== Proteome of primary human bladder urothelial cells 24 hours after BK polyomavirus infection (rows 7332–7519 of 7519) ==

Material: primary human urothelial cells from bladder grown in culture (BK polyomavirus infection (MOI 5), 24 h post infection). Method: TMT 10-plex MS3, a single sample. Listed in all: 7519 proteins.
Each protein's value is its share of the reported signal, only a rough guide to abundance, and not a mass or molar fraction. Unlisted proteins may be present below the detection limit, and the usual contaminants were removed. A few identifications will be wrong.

Rank	Symbol	Protein	Share (ppm)
7332	MAP3K1	Mitogen-activated protein kinase kinase kinase 1	7.8
7333	CEP112	Centrosomal protein of 112 kDa	7.8
7334	PSMG4	Proteasome assembly chaperone 4	7.8
7335	ZNF827	Zinc finger protein 827	7.7
7336	RFT1	Man(5)GlcNAc(2)-PP-dolichol translocation protein RFT1	7.7
7337	PLEKHB2	Pleckstrin homology domain-containing family B member 2	7.7
7338	BLOC1S3	Biogenesis of lysosome-related organelles complex 1 subunit 3	7.6
7339	BTN2A1	Butyrophilin subfamily 2 member A1	7.6
7340	SETD9	SET domain-containing protein 9	7.6
7341	ZFAND1	AN1-type zinc finger protein 1	7.6
7342	DNMT3A	DNA (cytosine-5)-methyltransferase 3A	7.6
7343	NUDT14	Uridine diphosphate glucose pyrophosphatase NUDT14	7.6
7344	FBXO7	F-box only protein 7	7.6
7345	BLTP1	Bridge-like lipid transfer protein family member 1	7.6
7346	PRODH	Proline dehydrogenase 1, mitochondrial	7.5
7347	SREBF1	Sterol regulatory element-binding protein 1	7.5
7348	OGFOD2	2-oxoglutarate and iron-dependent oxygenase domain-containing protein 2	7.5
7349	B4GALT7	Beta-1,4-galactosyltransferase 7	7.5
7350	DCTN6	Dynactin subunit 6	7.4
7351	KAT6A	Histone acetyltransferase KAT6A	7.4
7352	RBKS	Ribokinase	7.4
7353	TRNAU1AP	tRNA selenocysteine 1-associated protein 1	7.4
7354	KAT6B	Histone acetyltransferase KAT6B	7.4
7355	TRPV2	Transient receptor potential cation channel subfamily V member 2	7.4
7356	DCAF12L1	DDB1- and CUL4-associated factor 12-like protein 1	7.4
7357	TRIM27	Zinc finger protein RFP	7.3
7358	RFXAP	Regulatory factor X-associated protein	7.3
7359	PKIG	cAMP-dependent protein kinase inhibitor gamma	7.3
7360	TBC1D25	TBC1 domain family member 25	7.3
7361	CENPN	Centromere protein N	7.3
7362	PYGM	Glycogen phosphorylase, muscle form	7.2
7363	NHLRC3	NHL repeat-containing protein 3	7.2
7364	ZBTB10	Zinc finger and BTB domain-containing protein 10	7.2
7365	SHISA2	Protein shisa-2 homolog	7.2
7366	RUSC1	AP-4 complex accessory subunit RUSC1	7.2
7367	CARD19	Caspase recruitment domain-containing protein 19	7.2
7368	CCDC71	Coiled-coil domain-containing protein 71	7.1
7369	RASGRF2	Ras-specific guanine nucleotide-releasing factor 2	7.1
7370	KDM4A	Lysine-specific demethylase 4A	7.1
7371	ASPM	Abnormal spindle-like microcephaly-associated protein	7.1
7372	SLC37A4	Glucose-6-phosphate exchanger SLC37A4	7
7373	ATP10A	Phospholipid-transporting ATPase VA	7
7374	CIBAR1	CBY1-interacting BAR domain-containing protein 1	7
7375	RNF19A	E3 ubiquitin-protein ligase RNF19A	7
7376	PASK	PAS domain-containing serine/threonine-protein kinase	7
7377	SP4	Transcription factor Sp4	7
7378	PIAS1	E3 SUMO-protein ligase PIAS1	6.9
7379	RNF187	E3 ubiquitin-protein ligase RNF187	6.9
7380	TUBAL3	Tubulin alpha chain-like 3	6.9
7381	RPP25	Ribonuclease P protein subunit p25	6.9
7382	FAM168A	Protein FAM168A	6.8
7383	PLEKHA4	Pleckstrin homology domain-containing family A member 4	6.8
7384	C5orf24	UPF0461 protein C5orf24	6.8
7385	CBLB	E3 ubiquitin-protein ligase CBL-B	6.7
7386	ZNG1A	Zinc-regulated GTPase metalloprotein activator 1A	6.7
7387	ENG	Endoglin	6.7
7388	MEF2D	Myocyte-specific enhancer factor 2D	6.7
7389	IFT22	Intraflagellar transport protein 22 homolog	6.7
7390	KDM4C	Lysine-specific demethylase 4C	6.6
7391	AKAP7	A-kinase anchor protein 7 isoform gamma	6.6
7392	EPM2AIP1	EPM2A-interacting protein 1	6.6
7393	NTHL1	Endonuclease III-like protein 1	6.6
7394	USP21	Ubiquitin carboxyl-terminal hydrolase 21	6.6
7395	DOK1	Docking protein 1	6.6
7396	PRSS22	Brain-specific serine protease 4	6.6
7397	RNF130	E3 ubiquitin-protein ligase RNF130	6.5
7398	THUMPD2	U6 snRNA (guanine-N(2))-methyltransferase THUMPD2	6.5
7399	SMIM20	Small integral membrane protein 20	6.5
7400	RUSC2	AP-4 complex accessory subunit RUSC2	6.5
7401	ANKRD10	Ankyrin repeat domain-containing protein 10	6.5
7402	NEMP1	Nuclear envelope integral membrane protein 1	6.4
7403	PPCDC	Phosphopantothenoylcysteine decarboxylase	6.4
7404	BRMS1	Breast cancer metastasis-suppressor 1	6.4
7405	DCAF11	DDB1- and CUL4-associated factor 11	6.4
7406	ATP5B	ATP synthase subunit beta, mitochondrial	6.4
7407	PROS1	Vitamin K-dependent protein S	6.4
7408	P2RX4	P2X purinoceptor 4	6.3
7409	TCEA2	Transcription elongation factor A protein 2	6.3
7410	ROR1	Inactive tyrosine-protein kinase transmembrane receptor ROR1	6.3
7411	PRKD3	Serine/threonine-protein kinase D3	6.2
7412	PSAP	Prosaposin	6.1
7413	PARD3B	Partitioning defective 3 homolog B	6.1
7414	ANKRD40	Ankyrin repeat domain-containing protein 40	6.1
7415	CAMKMT	Calmodulin-lysine N-methyltransferase	6.1
7416	PDF	Peptide deformylase, mitochondrial	6
7417	KCTD17	BTB/POZ domain-containing protein KCTD17	6
7418	FIZ1	Flt3-interacting zinc finger protein 1	6
7419	ATP6V0C	V-type proton ATPase 16 kDa proteolipid subunit c	6
7420	LSM11	U7 snRNA-associated Sm-like protein LSm11	6
7421	SLC25A35	Solute carrier family 25 member 35	6
7422	TEC	Tyrosine-protein kinase Tec	5.9
7423	NOL4L	Nucleolar protein 4-like	5.9
7424	WHAMM	WASP homolog-associated protein with actin, membranes and microtubules	5.9
7425	MPLKIP	M-phase-specific PLK1-interacting protein	5.9
7426	TUSC2	Tumor suppressor candidate 2	5.9
7427	PGGHG	Protein-glucosylgalactosylhydroxylysine glucosidase	5.9
7428	CCDC92	Coiled-coil domain-containing protein 92	5.9
7429	NRK	Nik-related protein kinase	5.9
7430	IFI30	Gamma-interferon-inducible lysosomal thiol reductase	5.8
7431	C2orf88	Small membrane A-kinase anchor protein	5.8
7432	FAM193B	Protein FAM193B	5.8
7433	HSD3B7	3 beta-hydroxysteroid dehydrogenase type 7	5.8
7434	FBXL2	F-box/LRR-repeat protein 2	5.8
7435	SLC1A1	Excitatory amino acid transporter 3	5.8
7436	TNFAIP8L3	Tumor necrosis factor alpha-induced protein 8-like protein 3	5.8
7437	SCAMP2	Secretory carrier-associated membrane protein 2	5.8
7438	HRH1	Histamine H1 receptor	5.7
7439	GK5	Glycerol kinase 5	5.7
7440	TIMP1	Metalloproteinase inhibitor 1	5.7
7441	PDE10A	cAMP and cAMP-inhibited cGMP 3',5'-cyclic phosphodiesterase 10A	5.6
7442	MYBL2	Myb-related protein B	5.5
7443	HPDL	4-hydroxyphenylpyruvate dioxygenase-like protein	5.5
7444	NUDT18	8-oxo-dGDP phosphatase NUDT18	5.5
7445	CGREF1	Cell growth regulator with EF hand domain protein 1	5.5
7446	SSX2IP	Afadin- and alpha-actinin-binding protein	5.5
7447	DONSON	Protein downstream neighbor of Son	5.4
7448	MAFF	Transcription factor MafF	5.3
7449	KLHL36	Kelch-like protein 36	5.3
7450	ARHGEF4	Rho guanine nucleotide exchange factor 4	5.3
7451	MT-ATP6	ATP synthase F(0) complex subunit a	5.2
7452	BLNK	B-cell linker protein	5.2
7453	SPPL2B	Signal peptide peptidase-like 2B	5.2
7454	STAMBPL1	AMSH-like protease	5.2
7455	STAT5B	Signal transducer and activator of transcription 5B	5.2
7456	CYRIA	CYFIP-related Rac1 interactor A	5.2
7457	NTAQ1	Protein N-terminal glutamine amidohydrolase	5.1
7458	PKIB	cAMP-dependent protein kinase inhibitor beta	5.1
7459	ARMC7	Armadillo repeat-containing protein 7	5.1
7460	CCDC102A	Coiled-coil domain-containing protein 102A	5
7461	PEF1	Peflin	5
7462	RETREG2	Reticulophagy regulator 2	4.9
7463	ICOSLG	ICOS ligand	4.9
7464	SLC22A4	Solute carrier family 22 member 4	4.8
7465	JMY	Junction-mediating and -regulatory protein	4.8
7466	CAMK1	Calcium/calmodulin-dependent protein kinase type 1	4.8
7467	PRMT6	Protein arginine N-methyltransferase 6	4.7
7468	RBM48	RNA-binding protein 48	4.7
7469	LAPTM4A	Lysosomal-associated transmembrane protein 4A	4.7
7470	SLFN11	Schlafen family member 11	4.6
7471	DERL1	Derlin-1	4.6
7472	B4GAT1	Beta-1,4-glucuronyltransferase 1	4.5
7473	GALNT16	Polypeptide N-acetylgalactosaminyltransferase 16	4.5
7474	ZNF746	Zinc finger protein 746	4.5
7475	SETD6	N-lysine methyltransferase SETD6	4.5
7476	FAM221A	Protein FAM221A	4.5
7477	DUSP23	Dual specificity protein phosphatase 23	4.5
7478	HYI	Putative hydroxypyruvate isomerase	4.4
7479	MPND	MPN domain-containing protein	4.4
7480	XIRP2	Xin actin-binding repeat-containing protein 2	4.4
7481	SIDT2	SID1 transmembrane family member 2	4.3
7482	SMPDL3A	Cyclic GMP-AMP phosphodiesterase SMPDL3A	4.3
7483	GLCCI1	Glucocorticoid-induced transcript 1 protein	4.2
7484	RELL1	RELT-like protein 1	4.2
7485	AMDHD2	N-acetylglucosamine-6-phosphate deacetylase	4.2
7486	TINAG	Tubulointerstitial nephritis antigen	4.2
7487	SELENOM	Selenoprotein M	4.1
7488	MTARC2	Mitochondrial amidoxime reducing component 2	4.1
7489	LRMDA	Leucine-rich melanocyte differentiation-associated protein	4.1
7490	COX15	Heme A synthase COX15	4.1
7491	CEP57	Centrosomal protein of 57 kDa	4.1
7492	CHCHD7	Coiled-coil-helix-coiled-coil-helix domain-containing protein 7	4.1
7493	NR1H4	Bile acid receptor	4
7494	DZIP3	E3 ubiquitin-protein ligase DZIP3	4
7495	HOXD4	Homeobox protein Hox-D4	3.9
7496	NPR1	Atrial natriuretic peptide receptor 1	3.9
7497	EPHB1	Ephrin type-B receptor 1	3.9
7498	IFIT3	Interferon-induced protein with tetratricopeptide repeats 3	3.7
7499	JADE1	Protein Jade-1	3.5
7500	LOX	Protein-lysine 6-oxidase	3.5
7501	ARSE	Arylsulfatase E	3.5
7502	MINDY4	Probable ubiquitin carboxyl-terminal hydrolase MINDY-4	3.2
7503	ARHGAP24	Rho GTPase-activating protein 24	3.2
7504	HEG1	Protein HEG homolog 1	3.2
7505	CD99L2	CD99 antigen-like protein 2	3.2
7506	FOXM1	Forkhead box protein M1	3.1
7507	SLC39A7	Zinc transporter SLC39A7	3
7508	PIP4P2	Type 2 phosphatidylinositol 4,5-bisphosphate 4-phosphatase	3
7509	COBLL1	Cordon-bleu protein-like 1	2.9
7510	SLC2A13	Proton myo-inositol cotransporter	2.9
7511	HNF1A	Hepatocyte nuclear factor 1-alpha	2.8
7512	BAIAP2L2	BAR/IMD domain-containing adapter protein 2-like 2	2.8
7513	CABLES1	CDK5 and ABL1 enzyme substrate 1	2.8
7514	RASSF8	Ras association domain-containing protein 8	2.5
7515	GPR143	G-protein coupled receptor 143	2.4
7516	NPNT	Nephronectin	2
7517	SATB2	DNA-binding protein SATB2	1.9
7518	SLITRK4	SLIT and NTRK-like protein 4	1.9
7519	EVA1A	Protein eva-1 homolog A	1.8